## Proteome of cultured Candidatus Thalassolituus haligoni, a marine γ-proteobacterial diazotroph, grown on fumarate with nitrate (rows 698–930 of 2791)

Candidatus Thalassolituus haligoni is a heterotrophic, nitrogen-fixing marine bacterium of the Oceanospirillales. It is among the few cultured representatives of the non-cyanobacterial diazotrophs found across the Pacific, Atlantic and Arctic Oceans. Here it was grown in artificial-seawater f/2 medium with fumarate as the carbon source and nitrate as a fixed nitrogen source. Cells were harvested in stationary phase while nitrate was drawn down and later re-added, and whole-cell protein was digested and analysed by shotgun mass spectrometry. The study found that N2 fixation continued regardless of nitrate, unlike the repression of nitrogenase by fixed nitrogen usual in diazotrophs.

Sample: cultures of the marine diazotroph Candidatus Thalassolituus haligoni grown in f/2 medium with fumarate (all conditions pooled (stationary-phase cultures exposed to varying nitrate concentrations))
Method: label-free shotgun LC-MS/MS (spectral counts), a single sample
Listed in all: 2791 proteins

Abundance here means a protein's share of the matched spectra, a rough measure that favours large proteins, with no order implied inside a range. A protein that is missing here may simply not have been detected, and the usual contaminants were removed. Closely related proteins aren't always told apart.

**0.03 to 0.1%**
hypothetical protein (peg1010); Thiol:disulfide interchange protein DsbC (peg1030); Multicopper oxidase (peg1057); Dihydroorotase (EC 3.5.2.3) (peg1068); Topoisomerase IV subunit A (EC 5.99.1.-) (peg107); Oxygen-insensitive NAD(P)H nitroreductase (EC 1.-.-.-) / Dihydropteridine reductase (EC 1.5.1.34) (peg1095); tRNA (5-methoxyuridine) 34 synthase (peg1141); Quinolinate phosphoribosyltransferase [decarboxylating] (EC 2.4.2.19) (peg1143); DNA polymerase III alpha subunit (EC 2.7.7.7) (peg1223); cAMP-binding proteins - catabolite gene activator and regulatory subunit of cAMP-dependent protein kinases (peg1227); Cysteine desulfurase (EC 2.8.1.7), SufS subfamily (peg1271); Iron-sulfur cluster assembly protein SufD (peg1272); Iron-sulfur cluster assembly protein SufB (peg1274); protein of unknown function DUF885 (peg1301); Chorismate synthase (EC 4.2.3.5) (peg1305); FIG00953184: hypothetical protein (peg131); Biopolymer transport protein ExbD/TolR (peg1330); Folate-dependent protein for Fe/S cluster synthesis/repair in oxidative stress (peg1335); Sigma factor RpoE negative regulatory protein RseA (peg1340); Nucleoside triphosphate pyrophosphohydrolase MazG (EC 3.6.1.8) (peg1355).
Outer membrane protein YfgL, lipoprotein component of the protein assembly complex (forms a complex with YaeT, YfiO, and NlpB) (peg1377); TnpR protein (peg1394); Pirin-related protein (peg1398); S-adenosylmethionine:tRNA ribosyltransferase-isomerase (EC 5.-.-.-) (peg1448); 2,4-dienoyl-CoA reductase (peg1471); hypothetical protein (peg1486); Aliphatic amidase AmiE (EC 3.5.1.4) (peg1524); hypothetical protein (peg1534); TPR repeat precursor (peg1535); FIG01057284: hypothetical protein (peg1582); Transcriptional regulator, LuxR family (peg1583); Exodeoxyribonuclease V beta chain (EC 3.1.11.5) (peg1649); Acetyl-coenzyme A synthetase (EC 6.2.1.1) (peg1676); O-acetylhomoserine sulfhydrylase (EC 2.5.1.49) / O-succinylhomoserine sulfhydrylase (EC 2.5.1.48) (peg1693); dTDP-glucose 4,6-dehydratase (EC 4.2.1.46) (peg1769); 3-deoxy-manno-octulosonate cytidylyltransferase (EC 2.7.7.38) (peg1770); FIG149030: hypothetical protein (peg1859); Aldehyde dehydrogenase (EC 1.2.1.3) (peg1900); peg1905; FIG001341: Probable Fe(2+)-trafficking protein YggX (peg191).
Oxidoreductase probably involved in sulfite reduction (peg1921); Phosphoribosylformimino-5-aminoimidazole carboxamide ribotide isomerase (EC 5.3.1.16) (peg198); hypothetical protein (peg1986); Imidazole glycerol phosphate synthase cyclase subunit (EC 4.1.3.-) (peg199); Poly(3-hydroxyalkanoate) synthetase (peg2002); Copper resistance protein B (peg2024); Glutathione reductase (EC 1.8.1.7) (peg2038); Multimodular transpeptidase-transglycosylase (EC 2.4.1.129) (EC 3.4.-.-) (peg204); General secretion pathway protein E (peg2047); Type IV pilus biogenesis protein PilM (peg205); Lipid A export ATP-binding/permease protein MsbA (peg2067); MotA/TolQ/ExbB proton channel family protein (peg2069); General secretion pathway protein A (peg2081); Hypoxanthine-guanine phosphoribosyltransferase (EC 2.4.2.8) (peg2110); Glycosyltransferase (EC 2.4.1.-) (peg2148); Aspartate aminotransferase (EC 2.6.1.1) (peg2157); TRAP-type C4-dicarboxylate transport system, small permease component (peg2173); Succinyl-CoA:3-ketoacid-coenzyme A transferase subunit A (EC 2.8.3.5) (peg2190); CRISPR-associated protein, Cse1 family (peg2233); 1-deoxy-D-xylulose 5-phosphate synthase (EC 2.2.1.7) (peg225).
Periplasmic serine proteases (ClpP class) (peg2250); hypothetical protein (peg2269); Homoserine kinase (EC 2.7.1.39) (peg2270); Phosphate acetyltransferase (EC 2.3.1.8) (peg2311); hypothetical protein (peg2323); DNA-binding domain of ModE / Molybdate-binding domain of ModE (peg2329); TRAP transporter solute receptor, unknown substrate 3 (peg2445); hypothetical protein PA3071 (peg2456); TPR domain protein in aerotolerance operon (peg2459); peg2460; Mobile element protein (peg2469); Holliday junction DNA helicase RuvB (peg2507); serine/threonine protein kinase (peg2516); Fe-S OXIDOREDUCTASE (1.8.-.-) (peg2552); nucleoprotein/polynucleotide-associated enzyme (peg2569); Probable Co/Zn/Cd efflux system membrane fusion protein (peg2576); Transcriptional regulator, LysR family (peg2598); Coenzyme F420-dependent N5,N10-methylene tetrahydromethanopterin reductase and related flavin-dependent oxidoreductases (peg260); Ornithine carbamoyltransferase (EC 2.1.3.3) (peg2604); Phosphoribosylglycinamide formyltransferase (EC 2.1.2.2) (peg2638).
3-demethylubiquinone-9 3-methyltransferase (EC 2.1.1.64) (peg2653); Hypothetical YciO protein, TsaC/YrdC paralog (peg2662); Phosphoheptose isomerase (EC 5.3.1.-) (peg2684); Sulfur carrier protein adenylyltransferase ThiF (peg2688); UDP-N-acetylmuramoylalanyl-D-glutamate--2,6-diaminopimelate ligase (EC 6.3.2.13) (peg2725); rRNA small subunit methyltransferase H (peg2728); NAD(FAD)-utilizing dehydrogenase, sll0175 homolog (peg2761); Aerobic glycerol-3-phosphate dehydrogenase (EC 1.1.5.3) (peg2796); Glycerol kinase (EC 2.7.1.30) (peg2797); SSU ribosomal protein S15p (S13e) (peg2830); FIG004454: RNA binding protein (peg2842); 3-oxoacyl-[acyl-carrier-protein] synthase, KASIII (EC 2.3.1.180) (peg2844); Glucose-1-phosphate thymidylyltransferase (EC 2.7.7.24) (peg2859); glycosyl transferase family 2 (peg2861); Thioredoxin (peg2929); Iron-regulated protein A precursor (peg2960); 4-carboxy-2-hydroxymuconate-6-semialdehyde dehydrogenase (peg2977); Aldo-keto reductase (peg2978); Glycyl-tRNA synthetase alpha chain (EC 6.1.1.14) (peg30); S-(hydroxymethyl)glutathione dehydrogenase (EC 1.1.1.284) (peg3043).
Type I restriction-modification system, restriction subunit R (EC 3.1.21.3) (peg305); Delta-1-pyrroline-5-carboxylate dehydrogenase (EC 1.5.1.12) (peg3108); diguanylate cyclase/phosphodiesterase (GGDEF & EAL domains) with PAS/PAC sensor(s) (peg3120); Response regulator NasT (peg3129); Cyanate hydratase (EC 4.2.1.104) (peg3130); serine/threonine protein kinase (peg3132); ABC transporter, ATP-binding protein (peg3157); Transcriptional regulator, LuxR family (peg3220); hypothetical signal peptide protein (peg3225); hypothetical protein (peg3255); Nitrogenase (molybdenum-iron)-specific transcriptional regulator NifA (peg3264); Fumarylacetoacetate hydrolase family protein (peg3295); Histone H1-like protein HC2 (peg3330); Ethanolamine ammonia-lyase heavy chain (EC 4.3.1.7) (peg3341); hypothetical protein (peg3437); Aldehyde dehydrogenase (EC 1.2.1.3) (peg3450); glutamine synthetase family protein (peg3474); Gamma-glutamyltranspeptidase (EC 2.3.2.2) (peg348); Transporter (peg3500); Heat shock protein HtpX / FIG017973: domain of unknown function (peg352).
TRAP transporter solute receptor, unknown substrate 3 (peg3545); ABC-type amino acid transport/signal transduction systems, periplasmic component/domain (peg356); Cytochrome c5 (peg357); FunZ family protein, (peg3571); Protein of unknown function DUF484 (peg364); Transcriptional regulator, MerR family (peg3644); Diaminopimelate decarboxylase (EC 4.1.1.20) (peg366); Malate dehydrogenase (EC 1.1.1.37) (peg3666); Cation/multidrug efflux pump (peg3691); Nucleoside-diphosphate-sugar epimerases (peg3732); Hydrogen peroxide-inducible genes activator (peg3733); Molybdenum cofactor biosynthesis protein MoaB (peg3770); FIG074102: hypothetical protein (peg3775); Pyrroline-5-carboxylate reductase (EC 1.5.1.2) (peg3779); Phosphoribosyl-AMP cyclohydrolase (EC 3.5.4.19) (peg3785); Homoserine O-acetyltransferase (EC 2.3.1.31) (peg3791); Putative hemagglutinin/hemolysin-related protein (peg3899); TPR repeat containing protein (peg3900); Diaminobutyrate-pyruvate aminotransferase (EC 2.6.1.46) (peg3903); Glutamate--cysteine ligase (EC 6.3.2.2) (peg3926).
Regulator of sigma D (peg3930); N-acetylglutamate synthase (EC 2.3.1.1) (peg3946); RND efflux system, membrane fusion protein CmeA (peg3978); Transcriptional regulator, ArsR family / Methyltransferase fusion (peg398); peg3988; Transcriptional regulator, TetR family (peg4016); Transcriptional regulator for ferulate or vanillate catabolism (peg429); FIG000859: hypothetical protein YebC (peg54); hypothetical protein (peg597); Transcriptional regulator, TetR family (peg644); Cytochrome c-type biogenesis protein CcmE, heme chaperone (peg651); Type I restriction-modification system, DNA-methyltransferase subunit M (EC 2.1.1.72) (peg670); Thiosulfate sulfurtransferase, rhodanese (EC 2.8.1.1) (peg687); Alpha,alpha-trehalose-phosphate synthase (peg706); Histidine ABC transporter, ATP-binding protein HisP (TC 3.A.1.3.1) (peg708); hypothetical protein (peg734); Mg/Co/Ni transporter MgtE / CBS domain (peg736); Ribosome hibernation protein YhbH (peg740); UDP-N-acetylglucosamine 1-carboxyvinyltransferase (EC 2.5.1.7) (peg753); Outer membrane stress sensor protease DegS (peg756).
TRAP-type C4-dicarboxylate transport system, periplasmic component (peg766); DNA mismatch repair protein MutS (peg796); SSU rRNA (adenine(1518)-N(6)/adenine(1519)-N(6))-dimethyltransferase (EC 2.1.1.182) (peg889); 4-hydroxythreonine-4-phosphate dehydrogenase (EC 1.1.1.262) (peg890); Outer membrane protein Imp, required for envelope biogenesis / Organic solvent tolerance protein precursor (peg892); Decarboxylase family protein (peg910); Transcriptional regulator, MerR family, associated with photolyase (peg933); Septum site-determining protein MinD (peg975); Type III effector HopPmaJ (peg977); hypothetical protein (peg990); Membrane-bound lytic murein transglycosylase B precursor (EC 3.2.1.-) (peg999).

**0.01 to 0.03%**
hypothetical protein (peg101); peg109; Sensory box histidine kinase/response regulator (peg115); Type IV fimbrial biogenesis protein PilY1 (peg1155); Flagellar regulatory protein FleQ (peg1168); Electron transfer flavoprotein-ubiquinone oxidoreductase (EC 1.5.5.1) (peg1209); Branched-chain amino acid transport ATP-binding protein LivG (TC 3.A.1.4.1) (peg1237); UPF0028 protein YchK (peg1303); Integral membrane protein CcmA involved in cell shape determination (peg132); GTP cyclohydrolase I (EC 3.5.4.16) type 1 (peg1484); Pyrroloquinoline-quinone synthase (EC 1.3.3.11) (peg1557); Vanillate O-demethylase oxygenase subunit (EC 1.14.13.82) (peg157); 2-hydroxy-3-oxopropionate reductase (EC 1.1.1.60) (peg1665); Predicted transcriptional regulator for fatty acid degradation FadQ, TetR family (peg1747); Transcriptional regulator, MarR family (peg1822); Anthranilate phosphoribosyltransferase like (EC 2.4.2.18) (peg1881); ATP-dependent DNA helicase pcrA (EC 3.6.1.-) (peg1985); hypothetical protein (peg2018); DNA-binding protein HU-beta (peg2054); Acriflavin resistance protein (peg2106); Peptide methionine sulfoxide reductase MsrB (EC 1.8.4.12) (peg2156); TRAP-type C4-dicarboxylate transport system, large permease component (peg2172); Type IV pilus biogenesis protein PilZ (peg2238); FIG004453: protein YceG like (peg2241); Cob(I)alamin adenosyltransferase (EC 2.5.1.17) (peg2299); Long-chain-fatty-acid--CoA ligase (EC 6.2.1.3) (peg2308).
Phosphonate ABC transporter phosphate-binding periplasmic component (TC 3.A.1.9.1) (peg2351); Histidinol dehydrogenase (EC 1.1.1.23) (peg2362); Membrane-fusion protein (peg2479); Scaffold protein for [4Fe-4S] cluster assembly ApbC, MRP-like (peg2530); Glutathione S-transferase (EC 2.5.1.18) (peg2551); Ribosomal protein S6 glutaminyl transferase (peg2601); Phosphoserine aminotransferase (EC 2.6.1.52) (peg2650); COG0613, Predicted metal-dependent phosphoesterases (PHP family) (peg2663); Dephospho-CoA kinase (EC 2.7.1.24) (peg2886); hypothetical protein (peg292); peg2927; V-type ATP synthase subunit C (EC 3.6.3.14) (peg2992); Aspartate 1-decarboxylase (EC 4.1.1.11) (peg3035); tRNA nucleotidyltransferase (EC 2.7.7.21) (EC 2.7.7.25) (peg3069); Magnesium and cobalt efflux protein CorC (peg3125); Gll0496 protein (peg3190); Nitrogenase cofactor carrier protein NafY (peg3256); hypothetical protein (peg3300); Sulfur acceptor protein SufE for iron-sulfur cluster assembly (peg3315); Biotin operon repressor / Biotin-protein ligase (EC 6.3.4.15) (peg3396); Omega-amino acid--pyruvate aminotransferase (EC 2.6.1.18) (peg3476); Trk system potassium uptake protein TrkA (peg36); Positive regulator of phenol hydroxylase (peg3601); Phosphopantothenoylcysteine decarboxylase (EC 4.1.1.36) / Phosphopantothenoylcysteine synthetase (EC 6.3.2.5) (peg3700); Orotate phosphoribosyltransferase (EC 2.4.2.10) (peg3705); Molybdenum cofactor biosynthesis protein MoaC (peg3771).
Glucosamine--fructose-6-phosphate aminotransferase [isomerizing] (EC 2.6.1.16) (peg3864); TonB-dependent receptor (peg3875); L-2,4-diaminobutyric acid acetyltransferase (EC 2.3.1.-) (peg3904); Ribose 5-phosphate isomerase A (EC 5.3.1.6) (peg3915); Exopolyphosphatase (EC 3.6.1.11) (peg3918); Probable VANILLIN dehydrogenase oxidoreductase protein (EC 1.-.-.-) (peg518); FIG002076: hypothetical protein (peg884); COG3178: Predicted phosphotransferase related to Ser/Thr protein kinases (peg893); General secretion pathway protein C (peg901); Ribosomal RNA small subunit methyltransferase C (EC 2.1.1.52) (peg932).